Gallus gallus ZZZ3 (Uncharacterized protein) [F1NID3]

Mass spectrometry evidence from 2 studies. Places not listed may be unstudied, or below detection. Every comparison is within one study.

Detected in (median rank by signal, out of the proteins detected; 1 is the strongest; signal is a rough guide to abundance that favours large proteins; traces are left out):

DT40 cells — #3800 of 6100 (1 study)

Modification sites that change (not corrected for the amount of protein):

S212 phosphorylation (F1NID3): cold storage at 16 °C for 1 day vs fresh, in chicken embryos (blastoderm): 1.5-fold higher (n=3)
S82 phosphorylation (F1NID3): 4 h incubation at 37.8 °C vs diapause, in chicken embryos (blastoderm): 2.2-fold lower (n=3)